**EHI_159480, Pore-forming peptide amoebapore A in Entamoeba histolytica**

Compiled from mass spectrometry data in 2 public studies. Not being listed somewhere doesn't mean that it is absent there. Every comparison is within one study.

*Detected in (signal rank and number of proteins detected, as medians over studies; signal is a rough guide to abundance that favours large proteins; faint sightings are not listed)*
  cultured cells [#26 of 1800 (1 study)]
  3D intestinal model (Homo sapiens with Entamoeba histolytica) [#120 of 1200 (1 study)]

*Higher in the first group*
  3D intestinal tissue model of human colon; Entamoeba histolytica infection vs uninfected: quantified only in infected (n=3)